**At4g20440 (small nuclear ribonucleoprotein associated protein B), Arabidopsis thaliana [AT4G20440]**

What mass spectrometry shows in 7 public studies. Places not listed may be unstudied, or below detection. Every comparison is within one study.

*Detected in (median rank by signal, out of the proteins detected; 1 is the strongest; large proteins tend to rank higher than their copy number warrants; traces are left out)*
* embryo	no. 890 of 1900 (1 study)
* leaf	no. 1900 of 4300 (1 study)
* leaf epidermis (Arabidopsis thaliana with Fusarium graminearum)	no. 1900 of 3600 (1 study)
* leaf epidermis	no. 2200 of 3700 (1 study)

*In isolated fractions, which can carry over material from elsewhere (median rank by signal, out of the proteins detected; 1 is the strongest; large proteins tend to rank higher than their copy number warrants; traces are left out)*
* cultured cells, clathrin-coated vesicles	no. 800 of 3400 (1 study)

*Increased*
* pNHP2 line vs wild type, in leaves of 28-day-old Arabidopsis thaliana plants: 1.5x (n=3)

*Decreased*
* carbon starvation vs control with carbon, in Arabidopsis thaliana Col-0 plants: 2.7x (n=4)
* nitrogen starvation vs control with nitrogen, in Arabidopsis thaliana Col-0 plants: 1.8x (n=4)
* carbon starvation vs control with carbon, in atg5 knockout, in Arabidopsis thaliana plants: 1.8x (n=4)
* nitrogen starvation vs control with nitrogen, in atg5 knockout, in Arabidopsis thaliana plants: 2.1x (n=4); this study has 4 more such comparisons

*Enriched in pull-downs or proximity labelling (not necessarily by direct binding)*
* GBPL3-TurboID-3HA pull-down vs wild-type control pull-down, in streptavidin pull-downs from biotin-treated 7-day-old Arabidopsis thaliana seedlings: quantified only in GBPL3 bait (n=2)